# Fchsd2 – F-BAR and double SH3 domains protein 2 in Rattus norvegicus

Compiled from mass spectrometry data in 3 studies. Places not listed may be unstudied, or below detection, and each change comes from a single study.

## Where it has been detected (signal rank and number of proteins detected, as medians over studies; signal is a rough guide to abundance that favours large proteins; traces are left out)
- R28 cells — rank 2400 of 4200 (1 study)
- cortical neurons — rank 2700 of 4700 (1 study)
- frontal cortex — rank 4500 of 6700 (1 study)